Title: FARP1, FERM, ARHGEF and pleckstrin domain-containing protein 1 in Canis lupus

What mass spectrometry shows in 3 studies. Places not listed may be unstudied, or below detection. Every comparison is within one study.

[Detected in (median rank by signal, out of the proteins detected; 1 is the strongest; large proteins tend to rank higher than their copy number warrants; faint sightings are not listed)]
- endothelial colony-forming cells	rank 3900 of 7200 (1 study)

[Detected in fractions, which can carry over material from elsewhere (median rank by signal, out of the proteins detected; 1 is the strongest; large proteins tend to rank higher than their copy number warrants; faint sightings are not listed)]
- MDCK cells, extracellular vesicles	rank 220 of 780 (1 study)
- dog uterine stromal cells, extracellular vesicles	rank 380 of 2200 (1 study)